Title: Mus musculus Rhoq (Rho-related GTP-binding protein RhoQ)

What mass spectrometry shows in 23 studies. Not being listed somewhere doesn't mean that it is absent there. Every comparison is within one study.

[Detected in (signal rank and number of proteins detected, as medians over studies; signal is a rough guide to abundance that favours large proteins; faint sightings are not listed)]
spinal cord stem cell cultures — no. 2900 of 7700 (1 study)
kidney glomerulus — no. 3600 of 8800 (1 study)
liver-recruited macrophages — no. 2800 of 4600 (1 study)
brown adipose tissue — no. 3900 of 6600 (2 studies, 2600 to 5200)
embryonic fibroblasts — no. 5600 of 8800 (1 study)
hippocampus — no. 5500 of 8400 (1 study)
spinal cord macrophages — no. 5500 of 8400 (1 study)
visceral adipose tissue — no. 5600 of 8700 (1 study)
pancreas — no. 5400 of 7900 (1 study)
subcutaneous adipose tissue — no. 5800 of 8700 (1 study)
thoracic aorta — no. 5500 of 7900 (1 study)
brain — no. 6600 of 9900 (1 study)

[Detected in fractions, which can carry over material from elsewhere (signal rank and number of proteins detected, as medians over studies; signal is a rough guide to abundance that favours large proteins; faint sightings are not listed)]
Melan-A cells, extracellular vesicles — no. 130 of 830 (1 study)
striatum, synaptosomes — no. 1900 of 7800 (1 study)

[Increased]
4 weeks vs 1 week of age — brain of C57BL/6J mice — 2.3-fold (n=9)
high-fat diet vs normal chow diet — interscapular brown adipose tissue of mice — 1.5-fold (n=4)
T-cadherin siRNA vs control siRNA — C2C12 mouse myotubes — 1.6-fold (n=4)
CYLD-deficient vs wild-type, day 3 of reprogramming — mouse embryonic fibroblasts and early iPSC colonies during reprogramming with Yamanaka factors — 1.8-fold (n=3)
Ctu1 knockout vs control, both with 50 nM rapamycin — mouse EPP2 pancreatic cancer cells with doxycycline-induced Cas9 — 1.5-fold (n=5)
50 nM rapamycin (40 h) vs DMSO in Ctu1 knockout cells — mouse EPP2 pancreatic cancer cells with doxycycline-induced Cas9 — 1.6-fold (n=5)
hypoxia vs normoxia, wild type — murine T cells — 4.9-fold (n=4)

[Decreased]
LPS and IL-4 (24 h) vs naive — CD19+ B cells sorted from lymph nodes of adult C57BL/6 mice — 3.2-fold (n=3)
methyl beta-cyclodextrin (24 h) vs vehicle — membrane fraction of bone marrow cells from INR leukemic mice cultured ex vivo — 2.4-fold (n=3)
cycloheximide vs none, during 4.5 h anti-CD3 restimulation, Usp30 knockout — in vitro activated cytotoxic T lymphocytes from mouse, maintained in IL-2 — 1.6-fold (n=4)
day 3 vs day 0 of reprogramming, wild-type — mouse embryonic fibroblasts and early iPSC colonies during reprogramming with Yamanaka factors — 3-fold (n=3)
day 3 vs day 0 of reprogramming, CYLD-deficient — mouse embryonic fibroblasts and early iPSC colonies during reprogramming with Yamanaka factors — 2-fold (n=3)
8 weeks high-fat diet vs 8 weeks regular chow — epididymal visceral white adipose tissue of mice — quantified only in chow 8 wk (n=5)
4 weeks high-fat diet then 4 weeks chow vs 8 weeks regular chow — epididymal visceral white adipose tissue of mice — quantified only in chow 8 wk (n=5)
APP NL-G-F knock-in vs wild type, 12 months old — CD11b-positive microglia isolated from cerebrum of mice — 1.7-fold (n=3)